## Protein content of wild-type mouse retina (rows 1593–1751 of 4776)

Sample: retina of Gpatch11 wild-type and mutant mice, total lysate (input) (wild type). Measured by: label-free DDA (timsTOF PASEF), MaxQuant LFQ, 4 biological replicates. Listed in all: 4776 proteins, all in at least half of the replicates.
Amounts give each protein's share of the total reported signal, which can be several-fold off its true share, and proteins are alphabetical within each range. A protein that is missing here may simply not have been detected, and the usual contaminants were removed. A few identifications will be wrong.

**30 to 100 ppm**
{"symbol": "Acad8", "protein id": "Q9D7B6", "protein": "Isobutyryl-CoA dehydrogenase, mitochondrial"}
{"symbol": "Acot13", "protein id": "Q9CQR4", "protein": "Acyl-coenzyme A thioesterase 13"}
{"symbol": "Actn1", "protein id": "Q7TPR4", "protein": "Alpha-actinin-1"}
{"symbol": "Acyp2", "protein id": "P56375", "protein": "Acylphosphatase-2"}
{"symbol": "Aimp2", "protein id": "Q8R010", "protein": "Aminoacyl tRNA synthase complex-interacting multifunctional protein 2"}
{"symbol": "Ampd2", "protein id": "Q9DBT5", "protein": "AMP deaminase 2"}
{"symbol": "Anxa7", "protein id": "Q07076", "protein": "Annexin A7"}
{"symbol": "Apmap", "protein id": "Q9D7N9", "protein": "Adipocyte plasma membrane-associated protein"}
{"symbol": "Apool", "protein id": "Q78IK4", "protein": "MICOS complex subunit Mic27"}
{"symbol": "Arl6", "protein id": "O88848", "protein": "ADP-ribosylation factor-like protein 6"}
{"symbol": "Arl6ip1", "protein id": "Q9JKW0", "protein": "ADP-ribosylation factor-like protein 6-interacting protein 1"}
{"symbol": "Arl8b", "protein id": "Q9CQW2", "protein": "ADP-ribosylation factor-like protein 8B"}
{"symbol": "Atp6ap2", "protein id": "Q9CYN9", "protein": "Renin receptor"}
{"symbol": "Bag6", "protein id": "Q9Z1R2", "protein": "Large proline-rich protein BAG6"}
{"symbol": "Bcl7a/Bcl7b", "protein id": "Q9CXE2", "protein": "B-cell CLL/lymphoma 7 protein family member A"}
{"symbol": "Calu", "protein id": "O35887", "protein": "Calumenin"}
{"symbol": "Camk1d", "protein id": "Q8BW96", "protein": "Calcium/calmodulin-dependent protein kinase type 1D"}
{"symbol": "Casz1", "protein id": "Q9CWL2", "protein": "Zinc finger protein castor homolog 1"}
{"symbol": "Cdkn2aip", "protein id": "Q8BI72", "protein": "CDKN2A-interacting protein"}
{"symbol": "Cebpzos", "protein id": "Q8BTE5", "protein": "Protein CEBPZOS"}
{"symbol": "Cfap20", "protein id": "Q8BTU1", "protein": "Cilia- and flagella-associated protein 20"}
{"symbol": "Chmp6", "protein id": "P0C0A3", "protein": "Charged multivesicular body protein 6"}
{"symbol": "Ckap5", "protein id": "A2AGT5", "protein": "Cytoskeleton-associated protein 5"}
{"symbol": "Cnot1", "protein id": "Q6ZQ08", "protein": "CCR4-NOT transcription complex subunit 1"}
{"symbol": "Cntn4", "protein id": "Q69Z26", "protein": "Contactin-4"}
{"symbol": "Copg2", "protein id": "Q9QXK3", "protein": "Coatomer subunit gamma-2"}
{"symbol": "Cops7a", "protein id": "Q9CZ04", "protein": "COP9 signalosome complex subunit 7a"}
{"symbol": "Cpsf7", "protein id": "Q8BTV2", "protein": "Cleavage and polyadenylation specificity factor subunit 7"}
{"symbol": "Cpt2", "protein id": "P52825", "protein": "Carnitine O-palmitoyltransferase 2, mitochondrial"}
{"symbol": "Creb1", "protein id": "Q01147", "protein": "Cyclic AMP-responsive element-binding protein 1"}
{"symbol": "Csrp1", "protein id": "P97315", "protein": "Cysteine and glycine-rich protein 1"}
{"symbol": "Cstf2", "protein id": "Q8BIQ5", "protein": "Cleavage stimulation factor subunit 2"}
{"symbol": "Ctsb", "protein id": "P10605", "protein": "Cathepsin B"}
{"symbol": "Cuta", "protein id": "Q9CQ89", "protein": "Protein CutA"}
{"symbol": "Cwc15", "protein id": "Q9JHS9", "protein": "Spliceosome-associated protein CWC15 homolog"}
{"symbol": "Cygb", "protein id": "Q9CX80", "protein": "Cytoglobin"}
{"symbol": "Czib", "protein id": "Q8BHG2", "protein": "CXXC motif containing zinc binding protein"}
{"symbol": "Dbnl", "protein id": "Q62418", "protein": "Drebrin-like protein"}
{"symbol": "Dnajb6", "protein id": "O54946", "protein": "DnaJ homolog subfamily B member 6"}
{"symbol": "Dpm1", "protein id": "O70152", "protein": "Dolichol-phosphate mannosyltransferase subunit 1"}
{"symbol": "Ebp", "protein id": "P70245", "protein": "3-beta-hydroxysteroid-Delta(8),Delta(7)-isomerase"}
{"symbol": "Efhd2", "protein id": "Q9D8Y0", "protein": "EF-hand domain-containing protein D2"}
{"symbol": "Ehd3", "protein id": "Q9QXY6", "protein": "EH domain-containing protein 3"}
{"symbol": "Eif3c", "protein id": "Q8R1B4", "protein": "Eukaryotic translation initiation factor 3 subunit C"}
{"symbol": "Eif3e", "protein id": "P60229", "protein": "Eukaryotic translation initiation factor 3 subunit E"}
{"symbol": "Eif3g", "protein id": "Q9Z1D1", "protein": "Eukaryotic translation initiation factor 3 subunit G"}
{"symbol": "Eif3l", "protein id": "Q8QZY1", "protein": "Eukaryotic translation initiation factor 3 subunit L"}
{"symbol": "Eif3m", "protein id": "Q99JX4", "protein": "Eukaryotic translation initiation factor 3 subunit M"}
{"symbol": "Eif4e", "protein id": "P63073", "protein": "Eukaryotic translation initiation factor 4E"}
{"symbol": "Epha4", "protein id": "Q03137", "protein": "Ephrin type-A receptor 4"}
{"symbol": "Epn1", "protein id": "Q80VP1", "protein": "Epsin-1"}
{"symbol": "Ergic1", "protein id": "Q9DC16", "protein": "Endoplasmic reticulum-Golgi intermediate compartment protein 1"}
{"symbol": "Fam114a2", "protein id": "Q8VE88", "protein": "Protein FAM114A2"}
{"symbol": "FAM120A", "protein id": "Q6A0A9", "protein": "Constitutive coactivator of PPAR-gamma-like protein 1"}
{"symbol": "Frmpd2", "protein id": "A0A140LI67", "protein": "FERM and PDZ domain-containing protein 2"}
{"symbol": "Ftl1", "protein id": "P29391", "protein": "Ferritin light chain 1"}
{"symbol": "Fundc2", "protein id": "Q9D6K8", "protein": "FUN14 domain-containing protein 2"}
{"symbol": "Gabrb2/Gabrb1", "protein id": "P63137", "protein": "Gamma-aminobutyric acid receptor subunit beta-2"}
{"symbol": "Galk1", "protein id": "Q9R0N0", "protein": "Galactokinase"}
{"symbol": "Gsk3b", "protein id": "Q9WV60", "protein": "Glycogen synthase kinase-3 beta"}
{"symbol": "Gsto1", "protein id": "O09131", "protein": "Glutathione S-transferase omega-1"}
{"symbol": "Gtf2f1", "protein id": "Q3THK3", "protein": "General transcription factor IIF subunit 1"}
{"symbol": "Gtf3c4", "protein id": "Q8BMQ2", "protein": "General transcription factor 3C polypeptide 4"}
{"symbol": "Hcn1", "protein id": "O88704", "protein": "Potassium/sodium hyperpolarization-activated cyclic nucleotide-gated channel 1"}
{"symbol": "Hdac1", "protein id": "O09106", "protein": "Histone deacetylase 1"}
{"symbol": "Hm13", "protein id": "Q9D8V0", "protein": "Signal peptide peptidase"}
{"symbol": "Htatsf1", "protein id": "Q8BGC0", "protein": "17S U2 SnRNP complex component HTATSF1"}
{"symbol": "Iars1", "protein id": "Q8BU30", "protein": "Isoleucine--tRNA ligase, cytoplasmic"}
{"symbol": "Iars2", "protein id": "Q8BIJ6", "protein": "Isoleucine--tRNA ligase, mitochondrial"}
{"symbol": "Ik", "protein id": "Q9Z1M8", "protein": "Protein Red"}
{"symbol": "Itgb1", "protein id": "P09055", "protein": "Integrin beta-1"}
{"symbol": "Jagn1", "protein id": "Q5XKN4", "protein": "Protein jagunal homolog 1"}
{"symbol": "Kif5c", "protein id": "P28738", "protein": "Kinesin heavy chain isoform 5C"}
{"symbol": "Lamp5", "protein id": "Q9D387", "protein": "Lysosome-associated membrane glycoprotein 5"}
{"symbol": "Lonp1", "protein id": "Q8CGK3", "protein": "Lon protease homolog, mitochondrial"}
{"symbol": "Lypla2", "protein id": "Q9WTL7", "protein": "Acyl-protein thioesterase 2"}
{"symbol": "M6pr", "protein id": "P24668", "protein": "Cation-dependent mannose-6-phosphate receptor"}
{"symbol": "Map2k1", "protein id": "P31938", "protein": "Dual specificity mitogen-activated protein kinase kinase 1"}
{"symbol": "Map7d2", "protein id": "A2AG50", "protein": "MAP7 domain-containing protein 2"}
{"symbol": "Mef2d", "protein id": "Q63943", "protein": "Myocyte-specific enhancer factor 2D"}
{"symbol": "Mtcl3", "protein id": "Q6NZL0", "protein": "Microtubule cross-linking factor 3"}
{"symbol": "Mtx2", "protein id": "O88441", "protein": "Metaxin-2"}
{"symbol": "Mxra7", "protein id": "Q9CZH7", "protein": "Matrix-remodeling-associated protein 7"}
{"symbol": "Ndufa5", "protein id": "Q9CPP6", "protein": "NADH dehydrogenase [ubiquinone] 1 alpha subcomplex subunit 5"}
{"symbol": "Ndufb1", "protein id": "P0DN34", "protein": "NADH dehydrogenase [ubiquinone] 1 beta subcomplex subunit 1"}
{"symbol": "Nit2", "protein id": "Q9JHW2", "protein": "Omega-amidase NIT2"}
{"symbol": "Nmt1", "protein id": "O70310", "protein": "Glycylpeptide N-tetradecanoyltransferase 1"}
{"symbol": "Nolc1", "protein id": "E9Q5C9", "protein": "Nucleolar and coiled-body phosphoprotein 1"}
{"symbol": "Nr2e3", "protein id": "Q9QXZ7", "protein": "Photoreceptor-specific nuclear receptor"}
{"symbol": "Nras", "protein id": "P08556", "protein": "GTPase NRas"}
{"symbol": "Nrcam", "protein id": "Q810U4", "protein": "Neuronal cell adhesion molecule"}
{"symbol": "Nrf1", "protein id": "Q9WU00", "protein": "Nuclear respiratory factor 1"}
{"symbol": "Nt5c", "protein id": "Q9JM14", "protein": "5'(3')-deoxyribonucleotidase, cytosolic type"}
{"symbol": "Nudt3", "protein id": "Q9JI46", "protein": "Diphosphoinositol polyphosphate phosphohydrolase 1"}
{"symbol": "Numa1", "protein id": "E9Q7G0", "protein": "Nuclear mitotic apparatus protein 1"}
{"symbol": "Nup93", "protein id": "Q8BJ71", "protein": "Nuclear pore complex protein Nup93"}
{"symbol": "Ociad1", "protein id": "Q9CRD0", "protein": "OCIA domain-containing protein 1"}
{"symbol": "Ogt", "protein id": "Q8CGY8", "protein": "UDP-N-acetylglucosamine--peptide N-acetylglucosaminyltransferase 110 kDa subunit"}
{"symbol": "Osgep", "protein id": "Q8BWU5", "protein": "tRNA N6-adenosine threonylcarbamoyltransferase"}
{"symbol": "Paip1", "protein id": "Q8VE62", "protein": "Polyadenylate-binding protein-interacting protein 1"}
{"symbol": "Pcbp4", "protein id": "P57724", "protein": "Poly(rC)-binding protein 4"}
{"symbol": "Pcna", "protein id": "P17918", "protein": "Proliferating cell nuclear antigen"}
{"symbol": "Pcp4l1", "protein id": "Q6W8Q3", "protein": "Purkinje cell protein 4-like protein 1"}
{"symbol": "Pex5l", "protein id": "F8SLP8", "protein": "PEX5-related protein"}
{"symbol": "Plgrkt", "protein id": "Q9D3P8", "protein": "Plasminogen receptor (KT)"}
{"symbol": "Plxnb2", "protein id": "B2RXS4", "protein": "Plexin-B2"}
{"symbol": "Polr2a", "protein id": "P08775", "protein": "DNA-directed RNA polymerase II subunit RPB1"}
{"symbol": "Polr2c", "protein id": "P97760", "protein": "DNA-directed RNA polymerase II subunit RPB3"}
{"symbol": "Ppm1e", "protein id": "Q80TL0", "protein": "Protein phosphatase 1E"}
{"symbol": "Ppp1r8", "protein id": "Q8R3G1", "protein": "Nuclear inhibitor of protein phosphatase 1"}
{"symbol": "Ppp3r1", "protein id": "Q63810", "protein": "Calcineurin subunit B type 1"}
{"symbol": "Prkcb", "protein id": "P68404", "protein": "Protein kinase C beta type"}
{"symbol": "Prom1", "protein id": "O54990", "protein": "Prominin-1"}
{"symbol": "Prpf40a", "protein id": "Q9R1C7", "protein": "Pre-mRNA-processing factor 40 homolog A"}
{"symbol": "Prxl2b", "protein id": "Q9DB60", "protein": "Prostamide/prostaglandin F synthase"}
{"symbol": "Psme1", "protein id": "P97371", "protein": "Proteasome activator complex subunit 1"}
{"symbol": "Psme3", "protein id": "P61290", "protein": "Proteasome activator complex subunit 3"}
{"symbol": "Ptprz1", "protein id": "B9EKR1", "protein": "Receptor-type tyrosine-protein phosphatase zeta"}
{"symbol": "Rab21", "protein id": "P35282", "protein": "Ras-related protein Rab-21"}
{"symbol": "Rab35", "protein id": "Q6PHN9", "protein": "Ras-related protein Rab-35"}
{"symbol": "Ranbp2", "protein id": "Q9ERU9", "protein": "E3 SUMO-protein ligase RanBP2"}
{"symbol": "Rcn1", "protein id": "Q05186", "protein": "Reticulocalbin-1"}
{"symbol": "Samd11", "protein id": "Q1RNF8", "protein": "Sterile alpha motif domain-containing protein 11"}
{"symbol": "Scfd1", "protein id": "Q8BRF7", "protein": "Sec1 family domain-containing protein 1"}
{"symbol": "Scrn2", "protein id": "Q8VCA8", "protein": "Secernin-2"}
{"symbol": "Sdf2", "protein id": "Q9DCT5", "protein": "Stromal cell-derived factor 2"}
{"symbol": "Sec61a1", "protein id": "P61620", "protein": "Protein transport protein Sec61 subunit alpha isoform 1"}
{"symbol": "Selenot", "protein id": "P62342", "protein": "Thioredoxin reductase-like selenoprotein T"}
{"symbol": "Serpinh1", "protein id": "P19324", "protein": "Serpin H1"}
{"symbol": "Shmt2", "protein id": "Q9CZN7", "protein": "Serine hydroxymethyltransferase, mitochondrial"}
{"symbol": "Slc25a1", "protein id": "Q8JZU2", "protein": "Tricarboxylate transport protein, mitochondrial"}
{"symbol": "Slc4a10", "protein id": "Q5DTL9", "protein": "Sodium-driven chloride bicarbonate exchanger"}
{"symbol": "Slc8a1", "protein id": "P70414", "protein": "Sodium/calcium exchanger 1"}
{"symbol": "Smarcb1", "protein id": "Q9Z0H3", "protein": "SWI/SNF-related matrix-associated actin-dependent regulator of chromatin subfamily B member 1"}
{"symbol": "Smarce1", "protein id": "O54941", "protein": "SWI/SNF-related matrix-associated actin-dependent regulator of chromatin subfamily E member 1"}
{"symbol": "Sms", "protein id": "P97355", "protein": "Spermine synthase"}
{"symbol": "Sntb1", "protein id": "Q99L88", "protein": "Beta-1-syntrophin"}
{"symbol": "Srp9", "protein id": "P49962", "protein": "Signal recognition particle 9 kDa protein"}
{"symbol": "Srsf6", "protein id": "Q3TWW8", "protein": "Serine/arginine-rich splicing factor 6"}
{"symbol": "Ssrp1", "protein id": "Q08943", "protein": "FACT complex subunit SSRP1"}
{"symbol": "Stub1", "protein id": "Q9WUD1", "protein": "E3 ubiquitin-protein ligase CHIP"}
{"symbol": "Syne2", "protein id": "Q6ZWQ0", "protein": "Nesprin-2"}
{"symbol": "Tcof1", "protein id": "O08784", "protein": "Treacle protein"}
{"symbol": "Tm9sf2", "protein id": "P58021", "protein": "Transmembrane 9 superfamily member 2"}
{"symbol": "Tmed4", "protein id": "Q8R1V4", "protein": "Transmembrane emp24 domain-containing protein 4"}
{"symbol": "Trappc3", "protein id": "O55013", "protein": "Trafficking protein particle complex subunit 3"}
{"symbol": "Trim2", "protein id": "Q9ESN6", "protein": "Tripartite motif-containing protein 2"}
{"symbol": "Trmt112", "protein id": "Q9DCG9", "protein": "Multifunctional methyltransferase subunit TRM112-like protein"}
{"symbol": "Tsr2", "protein id": "Q8C8T8", "protein": "Pre-rRNA-processing protein TSR2 homolog"}
{"symbol": "Txnrd1", "protein id": "Q9JMH6", "protein": "Thioredoxin reductase 1, cytoplasmic"}
{"symbol": "Ube2e1/Ube2e2/Ube2e3", "protein id": "P52482", "protein": "Ubiquitin-conjugating enzyme E2 E1"}
{"symbol": "Ubqln1", "protein id": "Q8R317", "protein": "Ubiquilin-1"}
{"symbol": "Ubxn7", "protein id": "Q6P5G6", "protein": "UBX domain-containing protein 7"}
{"symbol": "Ufd1", "protein id": "P70362", "protein": "Ubiquitin recognition factor in ER-associated degradation protein 1"}
{"symbol": "Vamp4", "protein id": "O70480", "protein": "Vesicle-associated membrane protein 4"}
{"symbol": "Vcl", "protein id": "Q64727", "protein": "Vinculin"}
{"symbol": "Xpo5", "protein id": "Q924C1", "protein": "Exportin-5"}
{"symbol": "Znf326", "protein id": "O88291", "protein": "DBIRD complex subunit ZNF326"}
{"symbol": "Znf706", "protein id": "Q9D115", "protein": "Zinc finger protein 706"}